# Bacillus subtilis Putative aminopeptidase YsdC (ysdC)

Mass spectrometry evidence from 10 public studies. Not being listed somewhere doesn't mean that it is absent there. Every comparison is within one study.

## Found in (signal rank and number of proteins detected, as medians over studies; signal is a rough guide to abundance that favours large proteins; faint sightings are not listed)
- spores: no. 180 of 1300 (1 study)
- spores and germinating cells: no. 360 of 1500 (1 study)
- pellicle biofilm: no. 480 of 2500 (1 study)
- cultured cells: no. 490 of 1700 (7 studies, 200 to 630)

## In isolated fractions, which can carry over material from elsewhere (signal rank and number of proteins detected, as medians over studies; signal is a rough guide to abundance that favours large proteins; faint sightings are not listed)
- cultured cells, soluble fraction: no. 320 of 1700 (1 study)

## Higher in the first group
- 3% ethanol (60 min) vs untreated, in Bacillus subtilis PY79 wild-type cells: 5.5× (n=3)
- 3% ethanol (60 min) vs untreated, in stressosome deletion strain, in Bacillus subtilis PY79 cells with clean deletion of rsbRA-rsbS and all other stressosome components: 4.3× (n=3)
- 3% ethanol (60 min) vs untreated, in rsbRA/rsbS stop-codon strain, in Bacillus subtilis PY79 cells with stop codons in rsbRA and rsbS and deletion of other stressosome components: 3.3× (n=3)
- transition phase vs late exponential phase, (p)ppGpp0 ymcA double mutant, in Bacillus subtilis 168 cells grown in LB: 1.5× (n=4)